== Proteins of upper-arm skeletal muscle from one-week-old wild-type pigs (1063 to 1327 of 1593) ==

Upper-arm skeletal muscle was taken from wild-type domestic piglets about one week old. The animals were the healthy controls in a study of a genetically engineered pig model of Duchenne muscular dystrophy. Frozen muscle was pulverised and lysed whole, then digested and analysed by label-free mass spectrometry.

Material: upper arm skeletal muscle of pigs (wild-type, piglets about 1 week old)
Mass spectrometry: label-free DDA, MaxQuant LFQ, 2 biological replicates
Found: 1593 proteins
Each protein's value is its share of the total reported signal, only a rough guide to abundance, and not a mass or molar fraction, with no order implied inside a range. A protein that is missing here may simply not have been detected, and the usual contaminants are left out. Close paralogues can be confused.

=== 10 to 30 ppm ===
PRA1 family protein 3 (ARL6IP5); V-type proton ATPase catalytic subunit A (ATP6V1A); Voltage-dependent calcium channel gamma-1 subunit (CACNG1); F-actin-capping protein subunit alpha-1 (CAPZA1); COP9 signalosome complex subunit 6 (COPS6); Cytochrome b5 (CYB5A); Trans-1,2-dihydrobenzene-1,2-diol dehydrogenase (DHDH); Destrin (DSTN); Fat storage-inducing transmembrane protein 1 (FITM1); Flotillin-1 (FLOT1); Galactose mutarotase (GALM); Glutamine synthetase (GLUL); Hypoxanthine-guanine phosphoribosyltransferase (HPRT1); NAD(P)H-hydrate epimerase (NAXE); Protegrin-2 (NPG2/NPG1); 26S proteasome non-ATPase regulatory subunit 4 (NP_001038000.1); serine/threonine-protein phosphatase PP1-gamma catalytic subunit (NP_001038025.1); serine/arginine-rich splicing factor 6 (NP_001070685.1); SRA stem-loop-interacting RNA-binding protein, mitochondrial (NP_001090941.1); membrane-associated progesterone receptor component 2 (NP_001090990.2); COP9 signalosome complex subunit 2 (NP_001098771.1); ATP-citrate synthase isoform 2 (NP_001098772.1); antithrombin-III precursor (NP_001123430.1); stromal interaction molecule 1 precursor (NP_001124446.1); actin-related protein 2 (NP_001127826.1); protein arginine N-methyltransferase 5 (NP_001153565.1); ubiquitin thioesterase OTUB1 (NP_001155875.1); insulin-like growth factor-binding protein 7 precursor (NP_001157273.1).
protein AMBP precursor (NP_001157478.1); asparagine synthetase (NP_001161112.1); copper transport protein ATOX1 (NP_001161113.1); endophilin-B1 (NP_001161893.1); actin-related protein 2/3 complex subunit 3 (NP_001172064.1); enhancer of rudimentary homolog (NP_001172092.1); signal sequence receptor, alpha (NP_001172096.1); small nuclear ribonucleoprotein F (NP_001177142.1); plasminogen receptor (KT) (NP_001177146.1); peptidyl-prolyl cis-trans isomerase FKBP4 (NP_001182266.1); calcium-binding mitochondrial carrier protein SCaMC-1 (NP_001186292.1); ras-related protein Rab-10 (NP_001229989.1); D-dopachrome decarboxylase (NP_001230486.1); cytoplasmic dynein 1 light intermediate chain 2 (NP_001230549.1); aflatoxin B1 aldehyde reductase member 2 (NP_001230751.1); protein phosphatase 1 regulatory subunit 7 (NP_001230831.1); COP9 signalosome complex subunit 3 (NP_001231078.1); RNA-binding protein 14 (NP_001231150.1); peptidyl-prolyl cis-trans isomerase NIMA-interacting 1 (NP_001231300.1); nucleobindin-1 precursor (NP_001231417.1); alcohol dehydrogenase class-3 (NP_001231762.1); mitochondrial pyruvate carrier 1 (NP_001231793.1); hydroxymethylglutaryl-CoA synthase, cytoplasmic (NP_001239144.1); protein preY, mitochondrial (NP_001258897.1); proliferating cell nuclear antigen (NP_001278854.1); mitochondrial import receptor subunit TOM40 homolog (NP_001302677.1); thioredoxin reductase 1, cytoplasmic (NP_999319.2); Palmdelphin (PALMD).
Propionyl-CoA carboxylase beta chain, mitochondrial (PCCB); Membrane-associated progesterone receptor component 1 (PGRMC1); Proteasome activator complex subunit 1 (PSME1); Small nuclear ribonucleoprotein E (SNRPE); Stathmin (STMN1); Ubiquitin carboxyl-terminal hydrolase isozyme L3 (UCHL3); adipocyte plasma membrane-associated protein (XP_001927122.3); mitotic checkpoint protein BUB3 isoform X2 (XP_001928080.1); heparin cofactor 2 (XP_001929601.1); splicing factor 1 (XP_003122635.3); XP_003123372.1; phenylalanine--tRNA ligase alpha subunit isoform X2 (XP_003123385.1); methylthioribose-1-phosphate isomerase (XP_003123394.3); histidine--tRNA ligase, cytoplasmic isoform X2 (XP_003124081.1); SAP domain-containing ribonucleoprotein (XP_003126304.1); cullin-associated NEDD8-dissociated protein 1 (XP_003126410.2); eukaryotic translation initiation factor 3 subunit K isoform X2 (XP_003127167.2); 6-phosphogluconate dehydrogenase, decarboxylating (XP_003127605.2); UPF0587 protein C1orf123 homolog (XP_003128033.2); UMP-CMP kinase (XP_003128059.3); mitochondrial import inner membrane translocase subunit Tim8 B (XP_003129897.3); dual specificity protein phosphatase 3 (XP_003131408.3); thioredoxin domain-containing protein 17 (XP_003131925.1); smoothelin-like protein 2 isoform X3 (XP_003131937.2); COP9 signalosome complex subunit 8 (XP_003133809.1); endoplasmic reticulum-Golgi intermediate compartment protein 1 isoform X2 (XP_003134100.4); cytochrome c-type heme lyase (XP_003134971.2); ribose-phosphate pyrophosphokinase 1 (XP_003135349.1).
inactive dual specificity phosphatase 27 (XP_003355120.1); pantothenate kinase 4 (XP_003356172.1); coatomer subunit delta (XP_003357366.1); poly (XP_003357689.2); gamma-adducin isoform X2 (XP_003359413.1); NADH dehydrogenase (XP_003482354.2); malignant T-cell-amplified sequence 1 (XP_003482893.1); glycerol-3-phosphate dehydrogenase 1-like protein (XP_003483187.1); prefoldin subunit 5 (XP_005652622.1); acetolactate synthase-like protein isoform X2 (XP_005652964.1); glypican-1 isoform X2 (XP_005654255.1); glucosidase 2 subunit beta isoform X1 (XP_005654813.1); reticulocalbin-2 isoform X2 (XP_005656340.1); integrin-linked protein kinase isoform X2 (XP_005656654.1); RNA-binding protein 3 isoform X2 (XP_005657854.1); serine/threonine-protein phosphatase 2A activator isoform X2 (XP_005660570.2); heterogeneous nuclear ribonucleoprotein U-like protein 2 (XP_005660840.2); ferritin heavy chain isoform X1 (XP_005660860.1); apoptosis inhibitor 5 isoform X2 (XP_005661041.1); caprin-1 (XP_005661078.1); eukaryotic translation initiation factor 3 subunit M (XP_005661108.1); versican core protein isoform X2 (XP_005661592.2); peroxidasin homolog isoform X1 (XP_005662844.1); protein S100-A10 isoform X1 (XP_005663495.1); RNA-binding protein 8A isoform X2 (XP_005663582.1); cell surface glycoprotein MUC18 isoform X4 (XP_005667487.1); tumor necrosis factor ligand superfamily member 13B isoform X3 (XP_005668589.1); 60S ribosomal protein L35a (XP_005670197.1).
acyl-coenzyme A thioesterase 9, mitochondrial isoform X3 (XP_005673555.2); MICOS complex subunit MIC26 (XP_005674521.2); elongation factor G, mitochondrial isoform X2 (XP_013837621.1); 26S proteasome non-ATPase regulatory subunit 14 (XP_013839642.1); stomatin-like protein 2, mitochondrial (XP_013841770.2); sorting nexin-2 isoform X2 (XP_013842153.1); eukaryotic translation initiation factor 1A, Y-linked isoform X1 (XP_013846521.2); ezrin (XP_013847913.2); protein cordon-bleu (XP_020919590.1); ubiquitin-associated protein 2 isoform X3 (XP_020920352.1); paraspeckle component 1 isoform X4 (XP_020921081.1); centromere protein V isoform X1 (XP_020921945.1); L-xylulose reductase (XP_020922060.1); THO complex subunit 4 isoform X2 (XP_020922091.1); flotillin-2 isoform X1 (XP_020923155.1); pre-mRNA-processing-splicing factor 8 (XP_020923228.1); protein flightless-1 homolog isoform X2 (XP_020923642.1); dehydrogenase/reductase SDR family member 7B isoform X2 (XP_020923708.1); FYVE and coiled-coil domain-containing protein 1 isoform X1 (XP_020923854.1); inter-alpha-trypsin inhibitor heavy chain H3 isoform X3 (XP_020923926.1); erythrocyte band 7 integral membrane protein (XP_020923940.1); AP-2 complex subunit mu isoform X2 (XP_020924149.1); 26S proteasome non-ATPase regulatory subunit 6 (XP_020924841.1); protein SEC13 homolog (XP_020924979.1); transmembrane protein 43 (XP_020925039.1); protein phosphatase inhibitor 2 (XP_020925744.1); synaptosomal-associated protein 23 isoform X2 (XP_020925800.1); acidic amino acid decarboxylase GADL1 isoform X1 (XP_020927153.1).
collagen alpha-1(XVIII) chain isoform X9 (XP_020927197.1); mitogen-activated protein kinase 1 isoform X1 (XP_020927581.1); heterogeneous nuclear ribonucleoprotein H3 isoform X2 (XP_020927605.1); unconventional myosin-XVIIIb (XP_020929341.1); AP-1 complex subunit beta-1 isoform X4 (XP_020930028.1); aspartyl aminopeptidase isoform X1 (XP_020930183.1); NADH dehydrogenase (XP_020931513.1); carboxymethylenebutenolidase homolog isoform X1 (XP_020932218.1); guanine nucleotide-binding protein G(s) subunit alpha isoform X1 (XP_020932809.1); tumor protein D54 isoform X4 (XP_020933264.1); laminin subunit alpha-5 isoform X2 (XP_020933877.1); core histone macro-H2A.1 isoform X4 (XP_020934043.1); chromobox protein homolog 3 isoform X2 (XP_020934645.1); glycogenin-2 isoform X3 (XP_020935426.1); eukaryotic translation initiation factor 5 (XP_020937324.1); small nuclear ribonucleoprotein-associated protein N isoform X1 (XP_020937850.1); EH domain-binding protein 1-like protein 1 isoform X3 (XP_020938496.1); eukaryotic translation initiation factor 4 gamma 2, partial (XP_020938978.1); 60S ribosomal protein L18a isoform X2 (XP_020939193.1); eukaryotic translation initiation factor 3 subunit G (XP_020939442.1); nuclear factor 1 C-type isoform X9 (XP_020939792.1); PDZ and LIM domain protein 7 isoform X6 (XP_020940040.1); leucine--tRNA ligase, cytoplasmic (XP_020940620.1); 5-demethoxyubiquinone hydroxylase, mitochondrial isoform X2 (XP_020942201.1); eukaryotic translation initiation factor 5B isoform X2 (XP_020942852.1); chromatin target of PRMT1 protein isoform X5 (XP_020944195.1); transcriptional repressor p66-beta isoform X2 (XP_020945463.1); cold shock domain-containing protein E1 isoform X4 (XP_020945664.1).
glutathione S-transferase Mu 1 (XP_020945720.1); integrin alpha-7 (XP_020946892.1); SUN domain-containing protein 2 isoform X1 (XP_020947137.1); ras-related protein Rab-5B (XP_020947456.1); elongation factor Ts, mitochondrial (XP_020947557.1); cat eye syndrome critical region protein 5 (XP_020948160.1); isochorismatase domain-containing protein 2 isoform X1 (XP_020950699.1); TAR DNA-binding protein 43 (XP_020950991.1); regulator of chromosome condensation isoform X4 (XP_020951332.1); NEDD8-conjugating enzyme Ubc12 (XP_020953078.1); protein DEK (XP_020955891.1); ankyrin-2 (XP_020956362.1); wolframin (XP_020956467.1); C-terminal-binding protein 1 isoform X5 (XP_020956533.1); inorganic pyrophosphatase 2, mitochondrial isoform X3 (XP_020957374.1); PDZ and LIM domain protein 5 isoform X10 (XP_020957416.1); heterogeneous nuclear ribonucleoprotein D-like isoform X2 (XP_020957538.1).

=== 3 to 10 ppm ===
Acylamino-acid-releasing enzyme (APEH); Apolipoprotein C-III (APOC3); CD59 glycoprotein (CD59); Clusterin (CLU); Lambda-crystallin homolog (CRYL1); Fatty-acid amide hydrolase 1 (FAAH); Heme-binding protein 1 (HEBP1); Inter-alpha-trypsin inhibitor heavy chain H2 (ITIH2); NADH-ubiquinone oxidoreductase chain 1 (MT-ND1); CD81 antigen (NP_001072147.1); cathepsin Z precursor (NP_001116576.1); cytochrome b5 type B (NP_001153064.1); NHP2-like protein 1 (NP_001177156.1); KH domain-containing, RNA-binding, signal transduction-associated protein 1 (NP_001230525.1); sorcin isoform 2 (NP_001231072.1); cleavage and polyadenylation specificity factor subunit 5 (NP_001231176.1); dual specificity mitogen-activated protein kinase kinase 2 (NP_001231479.1); cAMP-dependent protein kinase inhibitor alpha (PKIA); 5'-AMP-activated protein kinase subunit gamma-1 (PRKAG1); Proteasome activator complex subunit 2 (PSME2).
Small COPII coat GTPase SAR1A (SAR1A); Serine/arginine-rich splicing factor 1 (SRSF1); Golgi-associated plant pathogenesis-related protein 1 (XP_003122046.1); endonuclease G, mitochondrial (XP_003122256.1); cytochrome c oxidase subunit 7A-related protein, mitochondrial isoform X4 (XP_003125251.2); protein FAM98A (XP_003125297.1); mitochondrial-processing peptidase subunit beta (XP_003130289.1); crk-like protein (XP_003133042.1); protein CutA isoform X2 (XP_003356657.1); ras-related protein Rab-21 (XP_003481707.1); spermidine synthase isoform X2 (XP_003481998.1); glutathione reductase, mitochondrial (XP_003483683.2); septin-9 (XP_005653913.2); BUB3-interacting and GLEBS motif-containing protein ZNF207 isoform X7 (XP_005657041.1); septin-8 isoform X7 (XP_005661704.1); LIM and senescent cell antigen-like-containing domain protein 1 isoform X2 (XP_005662376.1); Golgi apparatus protein 1 (XP_005664408.2); 26S proteasome non-ATPase regulatory subunit 8 (XP_005664641.1); ankyrin-3 (XP_005671069.2); mitochondrial antiviral-signaling protein isoform X1 (XP_005672820.1).
XP_005673002.2; drebrin-like protein isoform X2 (XP_005673383.1); transcriptional activator protein Pur-beta (XP_013841261.2); acylphosphatase-2 isoform X1 (XP_013848230.2); phosphoserine aminotransferase (XP_020920809.1); LIM domain only protein 7 isoform X1 (XP_020921337.1); BTB/POZ domain-containing protein KCTD12 (XP_020921390.1); probable ATP-dependent RNA helicase DDX5 isoform X2 (XP_020922420.1); LIM and SH3 domain protein 1 isoform X2 (XP_020922720.1); transformer-2 protein homolog beta isoform X2 (XP_020924292.1); fibulin-2 isoform X2 (XP_020925042.1); signal recognition particle receptor subunit beta (XP_020925129.1); importin subunit alpha-3 isoform X2 (XP_020925395.1); ubiquitin carboxyl-terminal hydrolase 13 isoform X1 (XP_020926871.1); lipoma-preferred partner (XP_020926910.1); calcium uptake protein 1, mitochondrial isoform X8 (XP_020927621.1); paxillin isoform X7 (XP_020928802.1); xaa-Pro aminopeptidase 1 isoform X4 (XP_020928849.1); clathrin interactor 1 isoform X2 (XP_020932553.1); target of Myb protein 1 isoform X3 (XP_020937147.1).
oxysterol-binding protein 1 (XP_020938654.1); tubulin-specific chaperone A (XP_020940134.1); SUMO-conjugating enzyme UBC9 isoform X2 (XP_020941364.1); atlastin-2 isoform X9 (XP_020943276.1); triadin isoform X2 (XP_020944390.1); copine-3 isoform X3 (XP_020944811.1); acidic leucine-rich nuclear phosphoprotein 32 family member E isoform X2 (XP_020945580.1); RAC-beta serine/threonine-protein kinase isoform X3 (XP_020948864.1); enoyl- (XP_020949000.1); 26S proteasome non-ATPase regulatory subunit 7 (XP_020949519.1); myeloid-associated differentiation marker (XP_020950568.1); dnaJ homolog subfamily C member 11 (XP_020950925.1); transcription factor BTF3 homolog 4 isoform X2 (XP_020952318.1); nuclear autoantigenic sperm protein isoform X1 (XP_020952399.1); glyceraldehyde-3-phosphate dehydrogenase, testis-specific (XP_020952890.1); eukaryotic translation initiation factor 4 gamma 3 isoform X1 (XP_020953298.1); enoyl-CoA delta isomerase 2, mitochondrial isoform X1 (XP_020953529.1); serpin A3-8 (XP_020955330.1); OCIA domain-containing protein 1 isoform X1 (XP_020956854.1); porphobilinogen deaminase isoform X2 (XP_020957807.1).